Cenpa Histone H3-like centromeric protein A in Mus musculus

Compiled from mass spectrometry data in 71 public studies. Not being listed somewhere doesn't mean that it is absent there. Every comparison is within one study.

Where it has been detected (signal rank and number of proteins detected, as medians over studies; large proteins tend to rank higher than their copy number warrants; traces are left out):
  cardiomyocytes | no. 1500 of 5500 (1 study)
  kidney glomerulus | no. 2300 of 8800 (1 study)
  hematopoietic progenitor cells | no. 2200 of 6600 (1 study)
  CD8+ T cells | no. 2200 of 6700 (7 studies, 1900 to 4600)
  microglia | no. 2400 of 7400 (3 studies, 1800 to 4600)
  induced regulatory T cells | no. 1800 of 3800 (1 study)
  spinal cord macrophages | no. 2700 of 8400 (1 study)
  CD4+ T cells | no. 2600 of 7400 (3 studies, 2100 to 4100)
  Th17 cells | no. 2400 of 6000 (1 study)
  inhibitory forebrain neurons | no. 2000 of 3800 (1 study)
  bone marrow neutrophils | no. 2000 of 3400 (1 study)
  cultured microglia | no. 2800 of 7000 (1 study)
  cardiac outflow tract | no. 3000 of 6200 (1 study)
  lung neutrophils | no. 2400 of 3800 (1 study)
  embryonic stem cells | no. 3000 of 5900 (6 studies, 1600 to 3400)
  MEF cells | no. 2900 of 5100 (1 study)
  primary neurons | no. 4000 of 9200 (1 study)
  blood basophils | no. 2500 of 3700 (1 study)
  muscle stem cells | no. 3200 of 5900 (2 studies, 2100 to 4400)
  RAW264.7 cells | no. 3300 of 5700 (2 studies, 3200 to 3300)
  J774A.1 cells | no. 3300 of 5900 (1 study)
  peritoneal mast cells | no. 3100 of 4700 (1 study)
  B cells | no. 3500 of 6000 (1 study)
  spermatogonia | no. 3900 of 7300 (1 study)
  thoracic aorta | no. 4200 of 7900 (1 study)
  BMA3.1A7 cells | no. 3500 of 5500 (1 study)
  MH22a cells | no. 3800 of 6300 (1 study)
  embryonic fibroblasts | no. 3800 of 6400 (5 studies, 3200 to 5900)
  lung | no. 4500 of 8800 (2 studies, 4300 to 4800)
  cerebellum | no. 4000 of 7000 (2 studies, 3800 to 4200)
  spermatocytes | no. 4000 of 7000 (1 study)
  posterior presomitic mesoderm | no. 4300 of 7800 (1 study)
  bone marrow-derived macrophages | no. 3900 of 6200 (3 studies, 2700 to 4300)
  immortalized bone marrow-derived macrophages | no. 3900 of 6300 (1 study)
  lymph node T cells | no. 4200 of 7000 (1 study)
  cortical neurons | no. 3900 of 6000 (1 study)
  anterior presomitic mesoderm | no. 4500 of 7800 (1 study)
  somites | no. 4500 of 7800 (1 study)
  gonadal white adipocytes | no. 4700 of 7600 (1 study)
  kidney tubules | no. 4500 of 6600 (1 study)
  T cells | no. 4800 of 7400 (1 study)
  NIH-3T3 cells | no. 4600 of 6800 (1 study)
  testis | no. 5600 of 9600 (2 studies, 4800 to 6300)
  pancreas | no. 5400 of 7900 (1 study)
  BV-2 cells | no. 5700 of 8100 (1 study)

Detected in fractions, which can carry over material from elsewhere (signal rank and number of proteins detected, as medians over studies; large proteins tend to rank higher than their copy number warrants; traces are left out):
  pluripotent stem cells, chromatin | no. 570 of 5600 (1 study)
  embryonic stem cells, chromatin | no. 750 of 5700 (2 studies, 540 to 960)

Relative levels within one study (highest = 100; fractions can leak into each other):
  blastocyst 100, MII oocytes 66, 8-cell embryo 55, late 1-cell embryo 32, down to 4-cell embryo 9
  microglia 100, cultured microglia 72, BV-2 cells 6
  fractions of neural stem cells: nucleus 100, cytosol 23, whole 17

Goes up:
  CYLD-deficient vs wild-type, day 4 of reprogramming [mouse embryonic fibroblasts and early iPSC colonies during reprogramming with Yamanaka factors]: 2.1x (n=3)
  cerulein-induced acute pancreatitis vs sham [pancreas of mice]: 1.7x (n=6)
  zygotene vs leptotene spermatocytes [sorted male germ cells from mouse testis]: 2.1x (n=3)

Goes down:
  LPS + IL-4 stimulation vs naive [primary B cells from mouse lymph nodes, activated in culture]: 3.1x (n=3)
  activated vs naive [primary B cells from mouse lymph nodes]: 2.6x (n=3)
  LPS and IL-4 (24 h) vs naive [CD19+ B cells sorted from lymph nodes of adult C57BL/6 mice]: 2.6x (n=3)
  anti-CD40 + IL-4 (40 h) vs naive [B cells purified from lymph nodes of adult C57BL/6 mice]: 6.3x (n=3)
  anti-IgM (40 h) vs naive [B cells purified from lymph nodes of adult C57BL/6 mice]: 2.2x (n=3)
  anti-IgM + anti-CD40 (40 h) vs naive [B cells purified from lymph nodes of adult C57BL/6 mice]: 3x (n=3)
  anti-IgM + anti-CD40 + IL-4 (40 h) vs naive [B cells purified from lymph nodes of adult C57BL/6 mice]: 4.7x (n=3)
  anti-IgM + IL-4 (40 h) vs naive [B cells purified from lymph nodes of adult C57BL/6 mice]: 6.5x (n=3)
  CD3/CD28 stimulation for 48 h vs not stimulated, Foxk1 knockout [CD8+ T cells from wild-type mice]: 2.4x (n=4)
  anti-THSD7A IgG vs control IgG, in wild-type mice [isolated glomeruli of mice]: 1.9x (n=7)
  old (20 months) vs young (3 months) [left atrium of male C57BL/6J mice]: 1.9x (n=5)
  LPS vs untreated, in ROSA control knockout cells [RAW264.7-Dox-Cas9 mouse macrophage cells with Cas9 induced by doxycycline]: 4.2x (n=3)
  old (20 months) vs young (3 months) [right ventricle of male C57BL/6J mice]: 2x (n=5)
  round spermatids vs late diplotene spermatocytes [sorted male germ cells from mouse testis]: 1.9x (n=3)
  old (20 months) vs young (3 months) [ventricular septum of male C57BL/6J mice]: 1.8x (n=5)

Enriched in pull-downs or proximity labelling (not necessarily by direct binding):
  EdU pulse-chase (2 h) vs DMSO control with 2 h chase [streptavidin pull-downs of EdU-labelled DNA-bound proteins from murine polyomavirus-infected C57 mouse embryonic fibroblasts]: quantified only in Chase EdU (n=5)

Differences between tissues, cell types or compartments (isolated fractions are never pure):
  brain capillary fraction vs whole brain lysate [Mus musculus]: 6.8x higher (n=4)
  nucleus vs whole cell input [mouse neural stem cells]: 5.6x higher (n=4)
  nucleus vs cytosol [mouse neural stem cells]: 3.7x higher (n=4)

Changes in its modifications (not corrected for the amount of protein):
  S15 phosphorylation (O35216): EPO vs untreated, wild-type JAK2 [mouse Ba/F3 pro-B cells expressing JAK2]: 2.7x higher (n=4)
  S15 phosphorylation (O35216): ruxolitinib and EPO vs EPO alone, wild-type JAK2 [mouse Ba/F3 pro-B cells expressing JAK2]: 3.2x lower (n=4)
  S16 phosphorylation (O35216): JAK2 V617F vs wild-type JAK2, both untreated [mouse Ba/F3 pro-B cells expressing JAK2]: 2.9x higher (n=4)
  S16 phosphorylation (O35216): EPO vs untreated, wild-type JAK2 [mouse Ba/F3 pro-B cells expressing JAK2]: 3.8x higher (n=4)
  S22 phosphorylation (O35216): 4OHT induction of cRAF-ErT2 (2 h) vs non-induced, both with DMSO [Erk1-knockout, Erk2-null mouse embryonic stem cells expressing analogue-sensitive Erk2 Q103A and inducible cRAF-ErT2]: 2.2x higher (n=3)
  S22 phosphorylation (O35216): 1-NM-PP1 vs DMSO pretreatment, both with 4OHT induction [Erk1-knockout, Erk2-null mouse embryonic stem cells expressing analogue-sensitive Erk2 Q103A and inducible cRAF-ErT2]: 1.9x lower (n=3)
  S22 phosphorylation (O35216): 32 °C vs 37 °C, both in 350 mOsm/l medium [quiescent primary lung fibroblasts from mice, grown to confluence in culture]: 6.3x lower (n=2)
  S26 phosphorylation (O35216): EPO vs untreated, wild-type JAK2 [mouse Ba/F3 pro-B cells expressing JAK2]: 2.2x higher (n=4)
  S26 phosphorylation (O35216): ruxolitinib and EPO vs EPO alone, wild-type JAK2 [mouse Ba/F3 pro-B cells expressing JAK2]: 4.5x lower (n=4)